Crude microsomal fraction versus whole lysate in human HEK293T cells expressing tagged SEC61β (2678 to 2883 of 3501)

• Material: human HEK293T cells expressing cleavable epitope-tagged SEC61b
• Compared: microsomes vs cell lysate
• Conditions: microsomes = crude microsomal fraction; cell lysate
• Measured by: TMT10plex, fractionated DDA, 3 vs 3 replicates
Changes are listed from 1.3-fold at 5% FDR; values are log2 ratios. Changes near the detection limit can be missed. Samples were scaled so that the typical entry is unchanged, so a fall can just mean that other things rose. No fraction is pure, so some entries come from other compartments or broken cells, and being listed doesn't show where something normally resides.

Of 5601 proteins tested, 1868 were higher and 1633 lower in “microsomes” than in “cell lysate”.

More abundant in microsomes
gene name,accession,protein,log2 fold change,consistent replicates
CCT4,P50991,T-complex protein 1 subunit delta,+0.7,3/3
CRTAP,O75718,Cartilage-associated protein,+0.7,3/3
SLC12A7,Q9Y666,Solute carrier family 12 member 7,+0.7,3/3
MANEAL,Q5VSG8,"Glycoprotein endo-alpha-1,2-mannosidase-like protein",+0.7,3/3
SURF4,O15260,Surfeit locus protein 4,+0.7,3/3
AP2S1,P53680,AP-2 complex subunit sigma,+0.7,3/3
EMILIN3,Q9NT22,EMILIN-3,+0.7,3/3
PSMC1,P62191,26S proteasome regulatory subunit 4,+0.7,3/3
SRP9,P49458,Signal recognition particle 9 kDa protein,+0.7,3/3
TMEM259,Q4ZIN3,Membralin,+0.7,3/3
SSH2,Q76I76,Protein phosphatase Slingshot homolog 2,+0.7,3/3
CEP135,Q66GS9,Centrosomal protein of 135 kDa,+0.7,3/3
ZC3H11A,O75152,Zinc finger CCCH domain-containing protein 11A,+0.7,3/3
DCBLD2,Q96PD2,"Discoidin, CUB and LCCL domain-containing protein 2",+0.7,3/3
CSNK1G2,P78368,Casein kinase I isoform gamma-2,+0.7,3/3
GPR155,Q7Z3F1,Lysosomal cholesterol signaling protein,+0.7,3/3
RAB12,Q6IQ22,Ras-related protein Rab-12,+0.7,3/3
AIMP1,Q12904,Aminoacyl tRNA synthase complex-interacting multifunctional protein 1,+0.7,3/3
RDH10,Q8IZV5,Retinol dehydrogenase 10,+0.7,3/3
UBTD2,Q8WUN7,Ubiquitin domain-containing protein 2,+0.7,3/3
PRKD2,Q9BZL6,Serine/threonine-protein kinase D2,+0.7,3/3
SYAP1,Q96A49,Synapse-associated protein 1,+0.7,3/3
MGAT5,Q09328,"Alpha-1,6-mannosylglycoprotein 6-beta-N-acetylglucosaminyltransferase A",+0.7,3/3
STRBP,Q96SI9,Spermatid perinuclear RNA-binding protein,+0.7,3/3
E4F1,Q66K89,Transcription factor E4F1,+0.7,3/3
PCDH7,O60245,Protocadherin-7,+0.7,3/3
CD151,P48509,CD151 antigen,+0.7,3/3
ITPRID2,P28290,Protein ITPRID2,+0.7,3/3
NRAS,P01111,GTPase NRas,+0.7,3/3
GNA11,P29992,Guanine nucleotide-binding protein subunit alpha-11,+0.7,3/3
ADCY9,O60503,Adenylate cyclase type 9,+0.7,3/3
SEL1L,Q9UBV2,Protein sel-1 homolog 1,+0.7,3/3
POPDC1,Q8NE79,Popeye domain-containing protein 1,+0.7,3/3
CPNE8,Q86YQ8,Copine-8,+0.7,3/3
RNF185,Q96GF1,E3 ubiquitin-protein ligase RNF185,+0.7,3/3
CC2D2A,Q9P2K1,Coiled-coil and C2 domain-containing protein 2A,+0.7,3/3
PRPF3,O43395,U4/U6 small nuclear ribonucleoprotein Prp3,+0.7,3/3
CEP164,Q9UPV0,Centrosomal protein of 164 kDa,+0.7,3/3
GRAMD1B,Q3KR37,Protein Aster-B,+0.7,3/3
DBF4,Q9UBU7,Protein DBF4 homolog A,+0.7,3/3
GHDC,Q8N2G8,GH3 domain-containing protein,+0.7,3/3
KIDINS220,Q9ULH0,Kinase D-interacting substrate of 220 kDa,+0.7,3/3
RAB4B,P61018,Ras-related protein Rab-4B,+0.7,3/3
EFTUD2,Q15029,116 kDa U5 small nuclear ribonucleoprotein component,+0.7,3/3
DNAJC5,Q9H3Z4,DnaJ homolog subfamily C member 5,+0.7,3/3
UBR7,Q8N806,Putative E3 ubiquitin-protein ligase UBR7,+0.7,3/3
TTYH3,Q9C0H2,Protein tweety homolog 3,+0.7,3/3
SC5D,O75845,Lathosterol oxidase,+0.7,3/3
PTGFRN,Q9P2B2,Prostaglandin F2 receptor negative regulator,+0.7,3/3
CISD2,Q8N5K1,CDGSH iron-sulfur domain-containing protein 2,+0.7,3/3
DARS1,P14868,"Aspartate--tRNA ligase, cytoplasmic",+0.7,3/3
CNNM3,Q8NE01,Metal transporter CNNM3,+0.7,3/3
SQLE,Q14534,Squalene monooxygenase,+0.7,3/3
KARS1,Q15046,Lysine--tRNA ligase,+0.7,3/3
ATP9B,O43861,Probable phospholipid-transporting ATPase IIB,+0.7,3/3
NDST1,P52848,Bifunctional heparan sulfate N-deacetylase/N-sulfotransferase 1,+0.7,3/3
FAM177A1,Q8N128,Protein FAM177A1,+0.7,3/3
HNRNPA3,P51991,Heterogeneous nuclear ribonucleoprotein A3,+0.7,3/3
PBRM1,Q86U86,Protein polybromo-1,+0.7,3/3
PIEZO1,Q92508,Piezo-type mechanosensitive ion channel component 1,+0.7,3/3
ZNF638,Q14966,Zinc finger protein 638,+0.7,3/3
SLC41A3,Q96GZ6,Solute carrier family 41 member 3,+0.7,3/3
CELF1,Q92879,CUGBP Elav-like family member 1,+0.7,3/3
SIAE,Q9HAT2,Sialate O-acetylesterase,+0.7,3/3
PLPP3,O14495,Phospholipid phosphatase 3,+0.7,3/3
OS9,Q13438,Protein OS-9,+0.7,3/3
ODF2L,Q9ULJ1,Protein BCAP,+0.7,3/3
SLC2A1,P11166,"Solute carrier family 2, facilitated glucose transporter member 1",+0.7,3/3
MCAM,P43121,Cell surface glycoprotein MUC18,+0.7,3/3
TPCN1,Q9ULQ1,Two pore channel protein 1,+0.7,3/3
NFRKB,Q6P4R8,Nuclear factor related to kappa-B-binding protein,+0.7,3/3
PLD3,Q8IV08,5'-3' exonuclease PLD3,+0.7,3/3
EXTL3,O43909,Exostosin-like 3,+0.7,3/3
MAN2B1,O00754,Lysosomal alpha-mannosidase,+0.7,3/3
PTPN1,P18031,Tyrosine-protein phosphatase non-receptor type 1,+0.7,3/3
CEP112,Q8N8E3,Centrosomal protein of 112 kDa,+0.7,3/3
THOC5,Q13769,THO complex subunit 5,+0.7,3/3
ZNF354A,O60765,Zinc finger protein 354A,+0.7,3/3
TSR1,Q2NL82,Pre-rRNA-processing protein TSR1 homolog,+0.7,3/3
ULBP2,Q9BZM5,UL16-binding protein 2,+0.7,3/3
DDX55,Q8NHQ9,ATP-dependent RNA helicase DDX55,+0.7,3/3
ATP7B,P35670,Copper-transporting ATPase 2,+0.7,3/3
RSBN1L,Q6PCB5,Lysine-specific demethylase RSBN1L,+0.7,3/3
MYO1B,O43795,Unconventional myosin-Ib,+0.7,3/3
MLF1,P58340,Myeloid leukemia factor 1,+0.7,3/3
FBN1,P35555,Fibrillin-1,+0.7,3/3
SSR4,P51571,Translocon-associated protein subunit delta,+0.7,3/3
SPNS1,Q9H2V7,Protein spinster homolog 1,+0.7,3/3
ZCCHC14,Q8WYQ9,Zinc finger CCHC domain-containing protein 14,+0.7,3/3
UBE2J1,Q9Y385,Ubiquitin-conjugating enzyme E2 J1,+0.7,3/3
SENP7,Q9BQF6,Sentrin-specific protease 7,+0.7,3/3
ZBTB48,P10074,Zinc finger and BTB domain-containing protein 48,+0.7,3/3
LARP7,Q4G0J3,La-related protein 7,+0.7,3/3
RDH14,Q9HBH5,Retinol dehydrogenase 14,+0.7,3/3
CCDC50,Q8IVM0,Coiled-coil domain-containing protein 50,+0.7,3/3
PFDN6,O15212,Prefoldin subunit 6,+0.7,3/3
TMEM30A,Q9NV96,Cell cycle control protein 50A,+0.7,3/3
NOTCH1,P46531,Neurogenic locus notch homolog protein 1,+0.7,3/3
SLC47A1,Q96FL8,Multidrug and toxin extrusion protein 1,+0.7,3/3
GDE1,Q9NZC3,Glycerophosphodiester phosphodiesterase 1,+0.7,3/3
HNRNPU,Q00839,Heterogeneous nuclear ribonucleoprotein U,+0.7,3/3
MAN1B1,Q9UKM7,"Endoplasmic reticulum mannosyl-oligosaccharide 1,2-alpha-mannosidase",+0.7,3/3
IP6K1,Q92551,Inositol hexakisphosphate kinase 1,+0.7,3/3

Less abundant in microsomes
symbol,protein id,name,log2 fold change,consistent replicates
EEF2,P13639,Elongation factor 2,-0.5,3/3
CHD4,Q14839,Chromodomain-helicase-DNA-binding protein 4,-0.5,3/3
TSEN2,Q8NCE0,tRNA-splicing endonuclease subunit Sen2,-0.5,3/3
NUMBL,Q9Y6R0,Numb-like protein,-0.5,3/3
TRIP13,Q15645,Pachytene checkpoint protein 2 homolog,-0.5,3/3
GPBP1,Q86WP2,Vasculin,-0.5,3/3
GIGYF2,Q6Y7W6,GRB10-interacting GYF protein 2,-0.5,3/3
FAM117B,Q6P1L5,Protein FAM117B,-0.5,3/3
RIOK1,Q9BRS2,Serine/threonine-protein kinase RIO1,-0.5,3/3
DNAJB1,P25685,DnaJ homolog subfamily B member 1,-0.5,3/3
ZFHX3,Q15911,Zinc finger homeobox protein 3,-0.5,3/3
CHM,P24386,Rab proteins geranylgeranyltransferase component A 1,-0.5,3/3
KAT8,Q9H7Z6,Histone acetyltransferase KAT8,-0.5,3/3
PSME3,P61289,Proteasome activator complex subunit 3,-0.5,3/3
FBXO9,Q9UK97,F-box only protein 9,-0.5,3/3
SOX9,P48436,Transcription factor SOX-9,-0.5,3/3
MRPL47,Q9HD33,Large ribosomal subunit protein uL29m,-0.5,3/3
TBK1,Q9UHD2,Serine/threonine-protein kinase TBK1,-0.5,3/3
NBN,O60934,Nibrin,-0.5,3/3
PPP1R13L,Q8WUF5,RelA-associated inhibitor,-0.5,3/3
HOOK3,Q86VS8,Protein Hook homolog 3,-0.5,3/3
ENAH,Q8N8S7,Protein enabled homolog,-0.5,3/3
CUL2,Q13617,Cullin-2,-0.5,3/3
SRM,P19623,Spermidine synthase,-0.5,3/3
PITPNA,Q00169,Phosphatidylinositol transfer protein alpha isoform,-0.5,3/3
RREB1,Q92766,Ras-responsive element-binding protein 1,-0.5,3/3
PWWP2A,Q96N64,PWWP domain-containing protein 2A,-0.5,3/3
ACTN2,P35609,Alpha-actinin-2,-0.5,3/3
UBE2O,Q9C0C9,(E3-independent) E2 ubiquitin-conjugating enzyme,-0.5,3/3
FLCN,Q8NFG4,Folliculin,-0.5,3/3
SMYD3,Q9H7B4,Histone-lysine N-methyltransferase SMYD3,-0.5,3/3
BCCIP,Q9P287,BRCA2 and CDKN1A-interacting protein,-0.5,3/3
TONSL,Q96HA7,Tonsoku-like protein,-0.5,3/3
AHCYL2,Q96HN2,Adenosylhomocysteinase 3,-0.5,3/3
DRG2,P55039,Developmentally-regulated GTP-binding protein 2,-0.5,3/3
RNF214,Q8ND24,RING finger protein 214,-0.5,3/3
TWF1,Q12792,Twinfilin-1,-0.5,3/3
EIF5,P55010,Eukaryotic translation initiation factor 5,-0.5,3/3
SEPTIN7,Q16181,Septin-7,-0.5,3/3
PLAA,Q9Y263,Phospholipase A-2-activating protein,-0.5,3/3
CAPN1,P07384,Calpain-1 catalytic subunit,-0.5,3/3
PLEKHA3,Q9HB20,Pleckstrin homology domain-containing family A member 3,-0.5,3/3
TCOF1,Q13428,Treacle protein,-0.5,3/3
CHD8,Q9HCK8,Chromodomain-helicase-DNA-binding protein 8,-0.5,3/3
MAGI3,Q5TCQ9,"Membrane-associated guanylate kinase, WW and PDZ domain-containing protein 3",-0.5,3/3
POLR2G,P62487,DNA-directed RNA polymerase II subunit RPB7,-0.5,3/3
DCAF15,Q66K64,DDB1- and CUL4-associated factor 15,-0.5,3/3
BDH2,Q9BUT1,Dehydrogenase/reductase SDR family member 6,-0.5,3/3
RCC1,P18754,Regulator of chromosome condensation,-0.5,3/3
SMC2,O95347,Structural maintenance of chromosomes protein 2,-0.5,3/3
ETF1,P62495,Eukaryotic peptide chain release factor subunit 1,-0.5,3/3
VASP,P50552,Vasodilator-stimulated phosphoprotein,-0.5,3/3
SNX17,Q15036,Sorting nexin-17,-0.5,3/3
ATP8B2,P98198,Phospholipid-transporting ATPase ID,-0.5,3/3
ADA,P00813,Adenosine deaminase,-0.5,3/3
PTGES3,Q15185,Prostaglandin E synthase 3,-0.5,3/3
TTI1,O43156,TELO2-interacting protein 1 homolog,-0.5,3/3
POLR3E,Q9NVU0,DNA-directed RNA polymerase III subunit RPC5,-0.5,3/3
TRMT5,Q32P41,tRNA (guanine(37)-N(1))-methyltransferase,-0.5,3/3
PIN1,Q13526,Peptidyl-prolyl cis-trans isomerase NIMA-interacting 1,-0.5,3/3
PTPRN2,Q92932,Receptor-type tyrosine-protein phosphatase N2,-0.5,3/3
TKFC,Q3LXA3,Triokinase/FMN cyclase,-0.5,3/3
SNX5,Q9Y5X3,Sorting nexin-5,-0.5,3/3
REPS1,Q96D71,RalBP1-associated Eps domain-containing protein 1,-0.5,3/3
WASHC5,Q12768,WASH complex subunit 5,-0.5,3/3
MTFP1,Q9UDX5,Mitochondrial fission process protein 1,-0.5,3/3
SRRM1,Q8IYB3,Serine/arginine repetitive matrix protein 1,-0.5,3/3
PARD3,Q8TEW0,Partitioning defective 3 homolog,-0.5,3/3
RIOK2,Q9BVS4,Serine/threonine-protein kinase RIO2,-0.5,3/3
REXO2,Q9Y3B8,"Oligoribonuclease, mitochondrial",-0.5,3/3
ASNSD1,Q9NWL6,Asparagine synthetase domain-containing protein 1,-0.5,3/3
METTL3,Q86U44,N(6)-adenosine-methyltransferase catalytic subunit METTL3,-0.5,3/3
GPS1,Q13098,COP9 signalosome complex subunit 1,-0.5,3/3
GTPBP1,O00178,GTP-binding protein 1,-0.5,3/3
RAD23B,P54727,UV excision repair protein RAD23 homolog B,-0.5,3/3
PLIN3,O60664,Perilipin-3,-0.5,3/3
KIF5A,Q12840,Kinesin heavy chain isoform 5A,-0.5,3/3
COPS3,Q9UNS2,COP9 signalosome complex subunit 3,-0.5,3/3
GINS4,Q9BRT9,DNA replication complex GINS protein SLD5,-0.5,3/3
CAPRIN1,Q14444,Caprin-1,-0.5,3/3
ABCF3,Q9NUQ8,ATP-binding cassette sub-family F member 3,-0.5,3/3
PRUNE1,Q86TP1,Exopolyphosphatase PRUNE1,-0.5,3/3
PRIM1,P49642,DNA primase small subunit,-0.5,3/3
GMDS,O60547,"GDP-mannose 4,6 dehydratase",-0.5,3/3
IDH3G,P51553,"Isocitrate dehydrogenase [NAD] subunit gamma, mitochondrial",-0.5,3/3
RPA2,P15927,Replication protein A 32 kDa subunit,-0.5,3/3
CDCA2,Q69YH5,Cell division cycle-associated protein 2,-0.5,3/3
RRM1,P23921,Ribonucleoside-diphosphate reductase large subunit,-0.5,3/3
CLIC4,Q9Y696,Chloride intracellular channel protein 4,-0.5,3/3
RPIA,P49247,Ribose-5-phosphate isomerase,-0.5,3/3
ARID1A,O14497,AT-rich interactive domain-containing protein 1A,-0.5,3/3
CLUH,O75153,Clustered mitochondria protein homolog,-0.5,3/3
METTL1,Q9UBP6,tRNA (guanine-N(7)-)-methyltransferase,-0.5,3/3
TAF6L,Q9Y6J9,TAF6-like RNA polymerase II p300/CBP-associated factor-associated factor 65 kDa subunit 6L,-0.5,3/3
TRAPPC2L,Q9UL33,Trafficking protein particle complex subunit 2-like protein,-0.5,3/3
HMGCS1,Q01581,"Hydroxymethylglutaryl-CoA synthase, cytoplasmic",-0.5,3/3
POC5,Q8NA72,Centrosomal protein POC5,-0.5,3/3
NCAPG2,Q86XI2,Condensin-2 complex subunit G2,-0.5,3/3
ILK,Q13418,Scaffold protein ILK,-0.5,3/3
LZTFL1,Q9NQ48,Leucine zipper transcription factor-like protein 1,-0.5,3/3
NAXE,Q8NCW5,NAD(P)H-hydrate epimerase,-0.5,3/3
ENO2,P09104,Gamma-enolase,-0.5,3/3
DDX1,Q92499,ATP-dependent RNA helicase DDX1,-0.5,3/3